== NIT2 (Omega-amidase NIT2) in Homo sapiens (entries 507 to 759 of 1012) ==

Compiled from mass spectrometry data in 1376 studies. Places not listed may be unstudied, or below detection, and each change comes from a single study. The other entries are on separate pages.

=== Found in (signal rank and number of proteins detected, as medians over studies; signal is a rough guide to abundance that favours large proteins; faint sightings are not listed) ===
• differentiated neurons [#1100 of 3200 (1 study)]
• brain organoids (Homo sapiens with Oropouche virus) [#1400 of 5200 (1 study)]
• CD8+ T cell clones [#1100 of 2800 (1 study)]
• monocytes [#1100 of 2900 (4 studies, 770 to 1300)]
• circulating osteoprogenitor cells [#1100 of 2900 (1 study)]
• SW1710 cells [#1000 of 2500 (1 study)]
• melanoma tumor [#1000 of 2700 (1 study)]
• blood platelets [#1200 of 3700 (2 studies, 1100 to 1300)]
• aortic valve [#1200 of 3800 (1 study)]
• craniopharyngioma [#1200 of 3600 (1 study)]
• PNT1A cells [#1500 of 5300 (1 study)]
• kidney organoids [#1300 of 3800 (2 studies, 1200 to 1300)]
• HPAC cells [#990 of 2400 (3 studies, 830 to 1200)]
• dermal microvascular endothelial cells [#1600 of 6700 (2 studies, 1500 to 1800)]
• NCI-H23 cells [#1500 of 5400 (2 studies, 1100 to 1800)]
• saliva [#610 of 900 (3 studies, 510 to 610)]
• Caki-2 cells [#1200 of 3300 (1 study)]
• cardiac fibroblasts [#1100 of 3200 (2 studies, 1100 to 1200)]
• intervertebral disc [#760 of 1400 (1 study)]
• skull [#1300 of 4200 (2 studies, 960 to 1700)]
• RPTEC/TERT1 cells [#1200 of 3300 (2 studies, 920 to 1400)]
• iPSC-derived midbrain dopaminergic neurons [#1700 of 6800 (2 studies, 1500 to 1900)]
• granulosa cells [#1300 of 4000 (4 studies, 1100 to 2100)]
• RPE1 cells [#1300 of 3800 (4 studies, 890 to 1700)]
• mesangial cells [#1700 of 6800 (1 study)]
• kidney endothelial cells [#1900 of 8500 (1 study)]
• Caki-1 cells [#1100 of 2800 (2 studies, 970 to 1200)]
• limbal epithelial stem cells [#1300 of 4100 (1 study)]
• Hep3B2.1-7 cells [#1700 of 6600 (1 study)]
• dermal fibroblasts [#1500 of 5700 (9 studies, middle half 1200 to 1800)]
• seminal vesicle [#870 of 1800 (1 study)]
• brain microvascular endothelial cells [#1400 of 4900 (5 studies, 1400 to 1600)]
• diffuse intrinsic pontine glioma cells [#1000 of 2600 (1 study)]
• urinary bladder [#1100 of 3100 (2 studies, 910 to 1400)]
• MM6 cells [#1600 of 5900 (1 study)]
• MDA-MB-231-LM2 cells [#1500 of 5600 (1 study)]
• Expi293F cells [#1200 of 3400 (1 study)]
• cardiac endothelial cells [#1900 of 8400 (1 study)]
• peripheral blood AML blasts [#1500 of 5500 (1 study)]
• endothelial cells [#1400 of 4300 (1 study)]
• ARPE-19 cells [#1700 of 6600 (2 studies)]
• jejunal enterocytes [#1600 of 6200 (1 study)]
• ovary [#1200 of 3600 (2 studies, 750 to 1700)]
• neuroepithelial stem cells [#1200 of 3200 (1 study)]
• SiHa cells [#790 of 1400 (1 study)]
• skeletal muscle [#1000 of 2300 (14 studies, middle half 890 to 1300)]
• brain endothelial cells [#1900 of 8500 (1 study)]
• cardiac organoids [#1500 of 5200 (2 studies, 1200 to 1800)]
• RS4;11 cells [#1600 of 5800 (1 study)]
• NCI-H929 cells [#1900 of 8500 (1 study)]
• regulatory T cells [#1200 of 3100 (1 study)]
• umbilical vein endothelial cells [#1600 of 5600 (4 studies, 600 to 3100)]
• CD4+ T cells [#1900 of 7700 (2 studies, 800 to 2900)]
• upper respiratory tract swabs (Homo sapiens with Severe acute respiratory syndrome coronavirus 2) [#740 of 1200 (1 study)]
• LN-229 cells [#1100 of 2900 (1 study)]
• NCI-H1975 cells [#1600 of 5500 (2 studies, 1500 to 1600)]
• SUIT-2 cells [#1000 of 2300 (2 studies, 820 to 1200)]
• bladder cancer cell lines [#1500 of 4900 (1 study)]
• cortical organoids [#1500 of 4900 (4 studies, 1100 to 2200)]
• coronary artery smooth muscle cells [#1300 of 3600 (2 studies, 1100 to 1500)]
• T cells [#1300 of 3700 (7 studies, 890 to 2500)]
• HMy2.C1R cells [#1900 of 7700 (1 study)]
• HUVEC [#1700 of 6500 (5 studies, 1400 to 2200)]
• fibroblasts [#1800 of 7000 (4 studies, 1600 to 3800)]
• skin mast cells [#1200 of 2900 (1 study)]
• iPSC-derived myoblasts [#1600 of 5700 (1 study)]
• valve interstitial cells [#1900 of 7600 (1 study)]
• triple-negative breast cancer cells [#1000 of 2300 (1 study)]
• testis [#1300 of 3900 (2 studies, 1200 to 1500)]
• carotid atherosclerotic plaque [#1200 of 3000 (2 studies, 980 to 1400)]
• cancer cell lines [#1800 of 6900 (2 studies, 990 to 2600)]
• LNCaP AI cells [#1800 of 6700 (1 study)]
• trophoblast stem cells [#1600 of 5200 (2 studies, 1200 to 2000)]
• ALL-SIL cells [#1200 of 3300 (1 study)]
• iPSC-derived astrocytes [#1800 of 6800 (4 studies, 1100 to 3000)]
• Huh7 cells (Homo sapiens with SARS coronavirus) [#1700 of 6500 (1 study)]
• paraganglioma [#1300 of 3500 (1 study)]
• LPS141 cells [#1800 of 6600 (1 study)]
• MUTZ-3 cells [#1400 of 4200 (1 study)]
• HCT116 cells [#1600 of 5300 (33 studies, middle half 1200 to 2100)]
• CFPAC-1 cells [#1000 of 2200 (2 studies, 830 to 1200)]
• DLD-1 cells [#1400 of 4200 (8 studies, middle half 1400 to 1500)]
• tumor-associated macrophages [#1500 of 4700 (2 studies, 1300 to 1700)]
• Tig120 fibroblasts [#1300 of 3500 (1 study)]
• SeAx cells [#1300 of 3500 (1 study)]
• AC16 cells [#1800 of 6500 (2 studies, 1500 to 2000)]
• conventional CD4+ T cells [#1200 of 3000 (1 study)]
• CD3+ T cells [#1200 of 3100 (1 study)]
• iPSC-derived astrocytes (Homo sapiens with JC polyomavirus) [#1900 of 7600 (1 study)]
• neuroblastoma cells [#1400 of 3800 (1 study)]
• ACHN cells [#1300 of 3400 (1 study)]
• pancreatic β-like cell spheroids [#1100 of 2400 (1 study)]
• WPMY-1 cells [#1200 of 3100 (1 study)]
• embryoid bodies [#1900 of 7200 (1 study)]
• 1BR3-hTERT cells [#1900 of 7400 (1 study)]
• HFFF-TERT fibroblasts [#1900 of 6900 (2 studies, 1600 to 2100)]
• THP-1 macrophages (Homo sapiens with Vaccinia virus) [#1900 of 7200 (1 study)]
• 143B cells [#1500 of 4500 (1 study)]
• patient-derived glioblastoma cells [#1400 of 4100 (1 study)]
• SK-N-SH cells (Homo sapiens with West Nile virus) [#1300 of 3200 (1 study)]
• thrombus [#1100 of 2300 (1 study)]
• HEK293 cells [#1700 of 6000 (45 studies, middle half 1400 to 2200)]
• HPDE cells [#1100 of 2500 (1 study)]
• iPSC-derived neurons [#1900 of 6900 (5 studies, 1200 to 3100)]
• olfactory bulb [#1300 of 3000 (2 studies, 780 to 1700)]
• aortic endothelial cells [#1800 of 6100 (2 studies)]
• pancreatic stroma [#1700 of 5300 (1 study)]
• H460 cells [#1900 of 6500 (1 study)]
• occipital cortex [#1400 of 3800 (1 study)]
• SET-2 cells [#1800 of 5900 (1 study)]
• iPSC-derived cardiomyocytes [#1800 of 6100 (6 studies, 900 to 2300)]
• OMM2.3 cells [#1300 of 3300 (1 study)]
• MEG-01 cells [#2000 of 7300 (2 studies, 1700 to 2200)]
• MOLT-16 cells [#1300 of 3400 (1 study)]
• HEK293T cells [#1700 of 5500 (41 studies, middle half 1200 to 2300)]
• neural stem cells [#2100 of 8400 (2 studies, 1800 to 2500)]
• MDA-MB-436 cells [#940 of 1600 (1 study)]
• olfactory neuroepithelial cells [#1300 of 2900 (1 study)]
• SNU-387 cells [#1800 of 6300 (2 studies, 1100 to 2600)]
• HFFF-TERT fibroblasts (Homo sapiens with Vaccinia virus) [#1900 of 6900 (2 studies, 1700 to 2200)]
• SK-HEP-1 cells [#1400 of 3600 (1 study)]
• 293T cells (Homo sapiens with Severe acute respiratory syndrome coronavirus 2) [#2000 of 7600 (1 study)]
• CHLA-266 cells [#1200 of 2700 (1 study)]
• spleen [#1300 of 3200 (1 study)]
• iPS cells [#2000 of 7100 (2 studies, 1900 to 2000)]
• VM-Cub-1 cells [#1100 of 2400 (1 study)]
• HepG2 cells [#1800 of 6000 (20 studies, middle half 1400 to 2000)]
• IMR-32 cells [#1300 of 3200 (1 study)]
• low-density neutrophils [#1300 of 3200 (1 study)]
• ReN-derived astrocytes [#1100 of 2300 (1 study)]
• neural progenitor cells [#1900 of 6500 (4 studies, 1100 to 2600)]
• pelvis [#1800 of 5400 (1 study)]
• BEAS-2B cells [#1700 of 5100 (2 studies, 1600 to 1800)]
• brainstem [#1500 of 4000 (1 study)]
• 293T cells [#1800 of 5400 (2 studies, 1500 to 2000)]
• podocytes [#1200 of 2700 (2 studies)]
• SK-N-SH cells (Homo sapiens with Japanese encephalitis virus) [#1400 of 3200 (1 study)]
• H4 cells [#1700 of 5100 (1 study)]
• teratoma [#1400 of 3400 (1 study)]
• BT12 cells [#1200 of 2400 (1 study)]
• PEO1 cells [#1900 of 6300 (1 study)]
• ECRF24 cells [#1400 of 3300 (1 study)]
• hESC-derived organoids [#2000 of 7200 (1 study)]
• D283 Med cells [#2400 of 9600 (1 study)]
• HPAF-II cells [#1300 of 2700 (3 studies, 870 to 1400)]
• surgical drain fluid [#1000 of 1700 (1 study)]
• CD4+ CAR-T cells [#1700 of 5100 (1 study)]
• 2102Ep cells [#1400 of 3200 (1 study)]
• THP-1 cells (Homo sapiens with Mycobacterium marinum) [#1400 of 3100 (1 study)]
• lung [#1400 of 3400 (9 studies, middle half 970 to 1600)]
• skin fibroblasts [#1600 of 4300 (8 studies, middle half 1400 to 1900)]
• activated CD4+ T cells [#1400 of 3400 (1 study)]
• IMR-90 cells [#2100 of 7500 (1 study)]
• meninges [#1300 of 2800 (2 studies, 1100 to 1500)]
• colon cancer cells [#1900 of 6100 (1 study)]
• exocrine pancreas parenchyma [#1200 of 2500 (1 study)]
• ABC-1 cells [#1400 of 3300 (1 study)]
• platelets [#1400 of 3300 (6 studies, 1000 to 1900)]
• placenta [#1200 of 2500 (1 study)]
• oral squamous cell carcinoma [#1700 of 4600 (1 study)]
• colon submucosa/wall [#1400 of 3000 (1 study)]
• SK-N-SH cells [#1400 of 3300 (1 study)]
• pheochromocytoma cells [#1500 of 3600 (1 study)]
• bone marrow plasma cells [#1700 of 4900 (2 studies, 1100 to 2400)]
• NCM460 cells [#920 of 1300 (1 study)]
• foreskin fibroblasts [#1400 of 3000 (3 studies, 1000 to 1600)]
• amniotic fluid cells [#1300 of 2700 (1 study)]
• HAP1 cells [#2100 of 7000 (12 studies, middle half 1700 to 2200)]
• TT cells [#2300 of 8100 (1 study)]
• thymus [#1400 of 3100 (1 study)]
• appendix [#1100 of 2000 (1 study)]
• sputum [#1200 of 2200 (2 studies, 1100 to 1200)]
• macrophages [#1500 of 3600 (2 studies, 1100 to 2000)]
• SUP-T1 cells [#1300 of 2700 (2 studies, 930 to 1700)]
• fibroblasts (Homo sapiens with Human betaherpesvirus 5) [#2100 of 6900 (1 study)]
• blood [#1200 of 2200 (2 studies, 640 to 1700)]
• 451Lu cells [#1600 of 4000 (1 study)]
• SW480 cells [#2100 of 6900 (7 studies, 1200 to 3900)]
• skull bone marrow [#1700 of 4300 (1 study)]
• HBLAK cells [#1300 of 2400 (1 study)]
• Burkitt lymphoma tumor [#1800 of 4900 (1 study)]
• iPSC-derived neural cells [#2300 of 8300 (1 study)]
• KM12 cells [#1900 of 5500 (2 studies, 430 to 3400)]
• HLE-B3 cells [#1800 of 4600 (1 study)]
• NCI-H1650 cells [#1500 of 3300 (1 study)]
• HFF-1 cells [#1800 of 4700 (4 studies, 1500 to 1900)]
• bone marrow stromal stem cells [#1600 of 3700 (1 study)]
• SGBS preadipocytes [#1300 of 2600 (1 study)]
• astrocytes [#1800 of 4800 (2 studies, 1500 to 2100)]
• iPSC-derived dopaminergic neurons [#2400 of 8800 (1 study)]
• temporal artery [#1700 of 4200 (1 study)]
• sonicate fluid [#1100 of 1900 (2 studies, 680 to 1600)]
• internal thoracic artery endothelial cells [#1400 of 3000 (1 study)]
• ACH-3P cells [#1300 of 2600 (1 study)]
• oocytes [#1200 of 1900 (1 study)]
• umbilical cord blood [#1200 of 2200 (1 study)]
• WaGa cells (Homo sapiens with Merkel cell polyomavirus) [#1700 of 4200 (1 study)]
• CD8+ T cells [#1400 of 2600 (3 studies, 480 to 1800)]
• terminal ileum [#1000 of 1500 (1 study)]
• distal colon [#1100 of 1600 (1 study)]
• myoblasts [#1600 of 3400 (1 study)]
• OE33 cells [#2000 of 5500 (1 study)]
• HEK293 Flp-In cells [#2500 of 8400 (1 study)]
• gastric tumor tissue [#1000 of 1500 (1 study)]
• iPSC-derived midbrain progenitor cells [#2200 of 6700 (1 study)]
• adipose tissue mast cells [#1500 of 3000 (1 study)]
• HFFF2 cells [#2200 of 6700 (1 study)]
• U2OS cells [#1900 of 5000 (19 studies, middle half 1400 to 2300)]
• cerebellum [#1700 of 3800 (3 studies, 1200 to 2200)]
• NUGC-4 cells [#1300 of 2300 (1 study)]
• Ishikawa cells [#2000 of 5400 (2 studies, 1800 to 2200)]
• HFFF2 cells (Homo sapiens with Human betaherpesvirus 5) [#2300 of 6800 (1 study)]
• Huh-7 Lunet cells [#1400 of 2700 (1 study)]
• A1847 cells [#1800 of 4400 (1 study)]
• SK-N-BE(2) cells (Homo sapiens with Human alphaherpesvirus 3) [#2100 of 5600 (1 study)]
• cytotrophoblast progenitor cells [#1500 of 2900 (1 study)]
• T-REx-293 cells [#2300 of 7100 (2 studies, 2300 to 2400)]
• blastocyst [#2100 of 5800 (1 study)]
• pluripotent stem cells [#2100 of 5600 (1 study)]
• hepatic stellate cells [#2200 of 6400 (1 study)]
• SUIT-2.028 cells [#1200 of 1700 (1 study)]
• sperm [#2000 of 5000 (5 studies, 1100 to 3700)]
• liver sinusoidal endothelial cells [#2300 of 6800 (1 study)]
• HepAD38 cells [#1900 of 4400 (1 study)]
• myoblasts (Homo sapiens with Zika virus) [#1600 of 3300 (1 study)]
• epithelium overlying fibroblastic foci [#1400 of 2500 (1 study)]
• midbrain organoids [#2300 of 6300 (1 study)]
• urine [#1400 of 2300 (4 studies, 1200 to 1700)]
• HEK293T cells (Homo sapiens with Severe acute respiratory syndrome coronavirus 2) [#2100 of 5200 (1 study)]
• skin-derived mast cells [#1800 of 4100 (1 study)]
• DKFZ-BT66 cells [#2200 of 5700 (1 study)]
• stem cell-derived cerebral organoids [#2200 of 5600 (1 study)]
• HCT-15 cells [#2200 of 5900 (2 studies)]
• induced neurons [#2200 of 5900 (5 studies, 1100 to 3500)]
• HK-2 cells [#2000 of 4600 (2 studies, 1500 to 2500)]
• adipose-derived stem cells [#1600 of 3100 (1 study)]
• 786-O cells [#1300 of 1900 (2 studies, 1100 to 1400)]
• H1792 cells [#1600 of 2900 (1 study)]
• HD-MB03 cells [#1900 of 4300 (2 studies, 1500 to 2300)]
• lymph node [#1300 of 2000 (1 study)]
• astrocytes (Homo sapiens with Severe acute respiratory syndrome coronavirus 2) [#2200 of 5600 (1 study)]
• HFF-1 cells (Homo sapiens with Human betaherpesvirus 5) [#2100 of 5100 (1 study)]
• LUHMES cells [#2000 of 4700 (2 studies, 1300 to 2700)]
• ERα-CALUX cells [#2000 of 4700 (1 study)]
• hematopoietic stem cells [#1800 of 3500 (1 study)]
• PEER cells [#1700 of 3400 (1 study)]
• induced pluripotent stem cells [#2600 of 7500 (16 studies, middle half 1900 to 3200)]
• HFF-1 cells (Homo sapiens with Monkeypox virus) [#1600 of 3000 (1 study)]
• iPSC-derived podocytes [#1700 of 3400 (1 study)]
• PeTa cells [#1800 of 3700 (1 study)]
• N/TERT-1 keratinocytes [#2500 of 6900 (1 study)]
• LOUCY cells [#1800 of 3600 (1 study)]
• muscle-tendon tissue [#1600 of 3000 (1 study)]